## leuA – 2-isopropylmalate synthase in Staphylococcus aureus

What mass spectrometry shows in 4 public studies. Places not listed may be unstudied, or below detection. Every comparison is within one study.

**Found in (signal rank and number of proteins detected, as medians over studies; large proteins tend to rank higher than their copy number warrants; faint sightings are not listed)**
* cultured cells	rank 880 of 1500 (3 studies, 710 to 930)

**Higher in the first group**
* growth on bovine serum vs growth on BHI [Staphylococcus aureus JE2 (MRSA) cultures grown on agar]: 3.9× (n=5)

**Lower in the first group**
* monensin-resistant mutant 1 vs susceptible parent strain [Staphylococcus aureus USA300 JE2 strains grown in Mueller-Hinton broth]: 1.9× (n=2)
* monensin-resistant mutant 2 vs susceptible parent strain [Staphylococcus aureus USA300 JE2 strains grown in Mueller-Hinton broth]: 2.4× (n=2)
* monensin-resistant mutant 3 vs susceptible parent strain [Staphylococcus aureus USA300 JE2 strains grown in Mueller-Hinton broth]: 2.3× (n=2)
* monensin-resistant mutant 4 vs susceptible parent strain [Staphylococcus aureus USA300 JE2 strains grown in Mueller-Hinton broth]: 2.5× (n=2)
* growth in milk vs growth on bovine serum [Staphylococcus aureus JE2 (MRSA) cultures grown on agar]: 2.5× (n=5)